## Gametocyte-specific factor 1 (GTSF1), Homo sapiens

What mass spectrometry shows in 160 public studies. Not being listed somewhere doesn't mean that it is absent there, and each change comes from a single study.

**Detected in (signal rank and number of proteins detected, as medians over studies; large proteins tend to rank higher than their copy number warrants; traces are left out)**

* ML-2 cells — #800 of 5800 (1 study)
* OPM-2 cells — #950 of 8100 (1 study)
* H460 cells — #1100 of 6500 (1 study)
* Kasumi-1 cells — #1000 of 4500 (3 studies, 730 to 1800)
* PLB-985 cells — #1200 of 5900 (1 study)
* BeWo b30 cells — #1000 of 4000 (1 study)
* THP-1 cells — #1400 of 6000 (11 studies, middle half 980 to 1700)
* RS4;11 cells — #1400 of 5800 (1 study)
* MOLT-16 cells — #1100 of 3400 (1 study)
* oocytes — #820 of 1900 (1 study)
* CCRF-CEM cells — #1100 of 3600 (1 study)
* colon cancer cells — #1500 of 6100 (1 study)
* PEER cells — #1200 of 3400 (1 study)
* HL-60 cells — #1500 of 5700 (3 studies, 780 to 2100)
* K562 cells — #1600 of 6100 (21 studies, middle half 810 to 2300)
* NB4 cells — #1500 of 4900 (2 studies, 950 to 2000)
* HAP1 cells — #1800 of 6700 (10 studies, middle half 1500 to 2300)
* U937 cells — #1700 of 5400 (6 studies, 1300 to 2800)
* HCT116 cells — #1600 of 5100 (26 studies, middle half 1300 to 2000)
* RPMI-8226 cells — #1800 of 6200 (2 studies, 1500 to 2200)
* ME-1 cells — #1800 of 5800 (1 study)
* RC-K8 cells — #2100 of 7800 (1 study)
* HSB-2 cells — #1400 of 3300 (1 study)
* A375R cells — #1800 of 5600 (1 study)
* JeKo-1 cells — #1900 of 5500 (1 study)
* T2 cells — #1700 of 4700 (1 study)
* SET-2 cells — #1900 of 5900 (1 study)
* OCI cells — #1300 of 2600 (1 study)
* H1299 cells — #2300 of 7500 (2 studies, 1400 to 3100)
* Mono-Mac-6 cells — #2100 of 6000 (1 study)
* A375 cells — #2100 of 6000 (12 studies, middle half 1700 to 2500)
* HMy2.C1R cells — #2500 of 7700 (1 study)
* AMO-1 cells — #1800 of 3900 (2 studies, 1200 to 2400)
* testis — #2200 of 5700 (1 study)
* imBMEP-A cells — #1800 of 3500 (1 study)
* ALL-SIL cells — #1700 of 3300 (1 study)
* Jurkat cells — #2500 of 7000 (8 studies, middle half 2100 to 3300)
* MM6 cells — #2300 of 5900 (1 study)
* U1 cells (Homo sapiens with Human immunodeficiency virus 1) — #2500 of 6400 (1 study)
* NLF cells — #1800 of 3600 (1 study)
* AML cells — #2300 of 5700 (2 studies, 1700 to 3000)
* THP-1 cells (Homo sapiens with Semliki Forest virus) — #2200 of 4900 (1 study)
* OCI-AML3 cells — #2100 of 4300 (3 studies, 1700 to 2400)
* Ramos cells — #2400 of 5500 (4 studies, 900 to 3400)
* leukemic stem/progenitor cells — #2900 of 7800 (1 study)
* SK-MEL-2 cells — #2700 of 6600 (1 study)
* C1R cells — #1600 of 2200 (1 study)
* HPB-ALL cells — #1900 of 3200 (1 study)
* LS174T cells — #2100 of 3500 (1 study)
* JHOC-5 cells — #3000 of 6900 (2 studies, 2900 to 3100)
* KBM-7 cells — #3300 of 7500 (1 study)
* acute myeloid leukemia cells — #2500 of 4300 (1 study)
* OCI-Ly1 cells — #3500 of 7900 (1 study)
* THP-1 macrophages — #3100 of 5500 (6 studies, 1000 to 4000)
* KG-1a cells — #3200 of 6000 (1 study)
* Calu-3 cells (Homo sapiens with Severe acute respiratory syndrome coronavirus 2) — #3700 of 7500 (2 studies, 3200 to 4200)
* naive pluripotent stem cells — #2800 of 4300 (1 study)
* Huh7 cells (Homo sapiens with SARS coronavirus) — #3500 of 6500 (1 study)
* Huh7 cells — #4100 of 7900 (6 studies, 2000 to 5600)
* lymphoma cell lines — #4400 of 9100 (1 study)
* TT cells — #4300 of 8100 (1 study)
* KYSE-270 cells — #4400 of 8300 (1 study)
* U2OS cells — #4300 of 7800 (4 studies, 1900 to 5200)
* SK-MEL-28 cells — #5300 of 11000 (1 study)
* NALM-6 cells — #4700 of 8100 (1 study)
* THP-1 macrophages (Homo sapiens with Vaccinia virus) — #4500 of 7200 (1 study)
* MV4-11 cells — #4400 of 6700 (5 studies, 2800 to 6000)
* LP-1 cells — #4900 of 8100 (1 study)
* 1321N1 cells — #5700 of 11000 (1 study)
* Huh7 cells (Homo sapiens with Severe acute respiratory syndrome coronavirus 2) — #5000 of 7600 (1 study)
* mobilized peripheral blood CD34+ cells — #5500 of 8300 (1 study)

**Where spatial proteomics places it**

* cytosol — THP-1 cells

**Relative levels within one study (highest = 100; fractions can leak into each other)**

* haematopoietic and lymphoid cancer cell lines 100, autonomic ganglia cancer cell lines 51, esophagus cancer cell lines 12, stomach cancer cell lines 6, down to bone cancer cell lines 3
* ML-2 cells 100, THP-1 cells 86, NB4 cells 85, Kasumi-1 cells 82, down to UT-7 cells 2
* BE-13 cells 100, PEER cells 96, COG-LL-332h cells 84, MOLT-16 cells 82, down to MOLT-3 cells 2
* SK-N-AS cells 100, Jurkat cells 39
* HCT116 cells 100, U2OS cells 41, HEK293T cells 4, RPE1 cells 2
* HLF cells 100, HLE cells 93, PLC/PRF/5 cells 50, Huh7 cells 18, down to Hep3B cells 1
* K562 cells 100, SK-MEL-2 cells 32, Jurkat cells 14
* HLF cells 100, HLE cells 94, PLC/PRF/5 cells 50, Huh7 cells 18, down to Hep3B cells 1
* NLF cells 100, NBL-S cells 47

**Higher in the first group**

* EBV infection (2 days) vs uninfected [primary B cells isolated from human peripheral blood and cultured]: 1.9-fold (n=3)
* EBV infection (4 days) vs uninfected [primary B cells isolated from human peripheral blood and cultured]: 2.2-fold (n=3)
* EBV infection (7 days) vs uninfected [primary B cells isolated from human peripheral blood and cultured]: 2.2-fold (n=3)
* EBV infection (14 days) vs uninfected [primary B cells isolated from human peripheral blood and cultured]: 2.2-fold (n=3)
* EBV infection (28 days) vs uninfected [primary B cells isolated from human peripheral blood and cultured]: 2.2-fold (n=3)
* chronic BRAF-inhibitor resistant vs parental, both DMSO-treated [human K029A melanoma cells]: 49-fold (n=3)
* pitavastatin plus GGPP vs pitavastatin alone, in BRAF-inhibitor resistant cells [human K029A melanoma cells]: 1.5-fold (n=3)
* DNMT3L knockout vs wild type [chromatin-enriched fraction of human H9 naive pluripotent stem cells]: 3.3-fold (n=3)
* U266 EVs vs MM.1s EVs [extracellular vesicles from human U266 multiple myeloma cells vs extracellular vesicles from human MM.1s multiple myeloma cells]: quantified only in U266 EVs (n=3)

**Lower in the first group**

* CR-1-31-B (10 nM, 36 h) vs DMSO [human A375 melanoma cells]: 2.9-fold (n=4)
* CR-1-31-B (10 nM, 36 h) vs DMSO [BRAF-inhibitor-resistant human A375R melanoma cells selected with PLX4032]: 2.8-fold (n=4)
* TGS1 knockdown vs control shRNA [human acute myeloid leukaemia cells]: 2.2-fold (n=3)
* MERS-CoV infection (24 h) vs mock [human Huh7 hepatoma cells]: 1.4-fold (n=3)
* CTL019 CAR-T cells (3 days) vs no CAR-T cells, non-targeting control [human JeKo-1 mantle cell lymphoma cells with CRISPR activation]: 1.6-fold (n=3)
* pitavastatin (24 h) vs DMSO, in BRAF-inhibitor resistant cells [human K029A melanoma cells]: 1.4-fold (n=3)
* 10-fold excess cysteine vs complete medium (24 h) [human K562 cells]: 1.9-fold (n=4)
* 20 nm ammonium gold nanoparticles (15 µg/mL, 24 h) vs untreated [undifferentiated human THP-1 monocytic cells]: 1.8-fold (n=3)
* Semliki Forest virus infection vs mock [human THP-1 cells]: 2.1-fold (n=4)
* TNF plus cycloheximide (24 h) vs before treatment [culture supernatant of human THP-1 cells]: 3.3-fold (n=4)
* MVA infection (12 h) vs mock-infected (12 h) [PMA-differentiated human THP-1 macrophages]: 1.8-fold (n=2)
* MVA infection with cytosine arabinoside (12 h) vs mock-infected (12 h) [PMA-differentiated human THP-1 macrophages]: 1.7-fold (n=2)
* PMA-differentiated M0 macrophages vs undifferentiated THP-1 monocytes [PMA-differentiated human THP-1 macrophages vs human THP-1 cells]: 4.5-fold (n=3)
* prostratin vs untreated [human U1 promonocytic cells latently infected with HIV-1]: 1.3-fold (n=3)
* DON plus prostratin vs untreated [human U1 promonocytic cells latently infected with HIV-1]: 1.4-fold (n=3)
* prostratin vs untreated [human U937 promonocytic cells]: 1.4-fold (n=3)
* DON vs untreated [human U937 promonocytic cells]: 1.5-fold (n=3)
* DON plus prostratin vs untreated [human U937 promonocytic cells]: 1.6-fold (n=3)

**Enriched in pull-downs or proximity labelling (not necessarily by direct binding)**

* GSE1-V5 pull-down vs untagged control pull-down, both etoposide-treated [anti-V5 pull-downs from human HAP1 cells]: quantified only in GSE1-V5 etoposide (n=3)
* FLAG-MAPK1 pull-down vs empty vector pull-down [anti-FLAG pull-downs from human HCT116 colon cancer cells]: 3.8-fold (n=6)
* MYB ChIP vs IgG ChIP, both DMSO-treated [ChIP pull-downs of crosslinked chromatin from human Jurkat cells]: 2.1-fold (n=4)
* UltraID-MALT1 wild type vs UltraID-P2A-MALT1 control [streptavidin pull-downs of biotin-labelled proteins from MALT1-knockout Jurkat cells reconstituted with UltraID constructs]: 3.3-fold (n=3)
* vIRF1 AAA mutant pull-down vs GFP pull-down [anti-Strep pull-downs from KSHV-infected human TREx-BCBL1-RTA cells expressing strep-tagged proteins]: quantified only in vIRF1 AAA (n=2)

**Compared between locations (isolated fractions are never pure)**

* membrane/organelle fraction vs cytosol, resting cells [Homo sapiens CD4+ T cells]: 2.5-fold lower (n=3)
* HLE cells vs PH5CH hepatocytes [Homo sapiens]: quantified only in HLE (n=3)

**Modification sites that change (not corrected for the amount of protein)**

* K13 acetylation (Q8WW33): HDAC3 knockout with catalytically inactive HDAC3 vs wild type [human HAP1 cells]: 1.5-fold lower (n=3)
* K47 acetylation (Q8WW33): HDAC3 knockout with catalytically inactive HDAC3 vs wild type [human HAP1 cells]: 1.3-fold lower (n=3)